# Liver amino acids and biogenic amines in 1-day-old versus 7-day-old C57BL/6 mice

Whole livers from C57BL/6J pups about one day after birth, already fed with breast milk, were compared with livers from 7-day-old pups. Amino acids and biogenic amines were quantified with a targeted tandem mass spectrometry kit. Right after birth the liver is still largely a blood-forming organ and is only starting its metabolic role.

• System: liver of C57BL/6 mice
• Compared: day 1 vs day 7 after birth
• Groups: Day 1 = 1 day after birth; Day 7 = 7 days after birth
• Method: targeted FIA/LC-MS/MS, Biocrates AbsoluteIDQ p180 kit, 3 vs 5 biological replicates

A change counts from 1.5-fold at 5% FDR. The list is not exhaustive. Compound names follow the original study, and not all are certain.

Of 35 compounds tested, 31 were higher and none lower in “Day 1” than in “Day 7”.

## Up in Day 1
metabolite	fold	same_direction_in	q
Histamine	39x	3/3	7e-05
2-Aminoadipic acid	9.8x	3/3	0.003
Spermine	8x	3/3	0.01
Kynurenine	7.7x	3/3	0.005
SDMA	4.7x	3/3	0.001
Citrulline	4.1x	3/3	0.003
Dihydroxyphenylalanine	3.9x	2/2	0.01
Glutamine	3.9x	3/3	0.0009
Nitrotyrosine	3.7x	2/2	0.02
trans-4-Hydroxyproline	3.5x	3/3	0.0009
Glycine	3.3x	3/3	0.004
Tryptophan	3x	3/3	0.001
Spermidine	3x	3/3	0.005
Taurine	2.9x	3/3	0.004
Lysine	2.8x	3/3	0.006
Tyrosine	2.4x	3/3	0.007
Putrescine	2.3x	3/3	0.03
Methionine sulfoxide	2.3x	3/3	0.009
Proline	2.3x	3/3	0.009
Leucine	2.3x	3/3	0.009
Phenylalanine	2.1x	3/3	0.006
Glutamic acid	2.1x	3/3	0.01
Isoleucine	2.1x	3/3	0.009
ADMA	2x	3/3	0.006
Threonine	2x	3/3	0.009
Ornithine	2x	3/3	0.009
Valine	2x	3/3	0.01
Aspartic acid	1.9x	3/3	0.01
Methionine	1.9x	3/3	0.01
Histidine	1.9x	3/3	0.03
Serine	1.6x	3/3	0.02

Almost all measured compounds are higher in the day-1 liver. The largest differences are in histamine, 2-aminoadipic acid, spermine and kynurenine. Newborn liver differs in cell make-up because of its blood-forming tissue, so not all of these differences need reflect hepatocyte metabolism.